**ABHD14B Putative protein-lysine deacylase ABHD14B in Felis catus**

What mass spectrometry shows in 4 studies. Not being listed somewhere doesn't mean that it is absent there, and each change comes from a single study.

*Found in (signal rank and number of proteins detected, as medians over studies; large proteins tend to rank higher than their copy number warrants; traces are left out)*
urine: #86 of 200 (1 study)
adipose tissue: #230 of 350 (1 study)
connective tissue: #560 of 1800 (1 study)
renal medulla: #680 of 2400 (1 study)
oocytes: #790 of 3200 (1 study)
renal cortex: #890 of 2600 (1 study)